**KISS1 – Metastasis-suppressor KiSS-1 in Homo sapiens [Q15726]**

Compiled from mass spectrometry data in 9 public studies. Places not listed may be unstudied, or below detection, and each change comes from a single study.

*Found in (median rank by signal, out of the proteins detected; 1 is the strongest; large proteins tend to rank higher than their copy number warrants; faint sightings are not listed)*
chorionic villus; no. 40 of 680 (1 study)
chorionic villi; no. 850 of 1500 (1 study)
placenta; no. 1000 of 1600 (1 study)
placental villi; no. 1800 of 3200 (1 study)
placental villi (Homo sapiens with Zika virus); no. 1900 of 3200 (1 study)

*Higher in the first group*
Torin vs DMSO, in cultured human cells (FamC set): 2.2x (n=4)
FT709 (10 µM, 24 h) vs DMSO, in human MDA-MB-231 breast cancer cells: 1.5x (n=4)
WEHI-092 (10 µM, 24 h) vs DMSO, in human MDA-MB-231 breast cancer cells: 2.1x (n=4)

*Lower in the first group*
narciclasine (24 h) vs DMSO, in human HMC3 microglial cells: 2.8x (n=3)
Torin2 (24 h) vs DMSO, in human HMC3 microglial cells: 6.6x (n=3)
palbociclib (7 days) vs DMSO, in serum-free culture medium of human MDA-MB-231 breast cancer cells: 1.5x (n=3)
radioresistant vs parental (radiosensitive), in human MDA-MB-231 triple-negative breast cancer cells: quantified only in parental (n=3)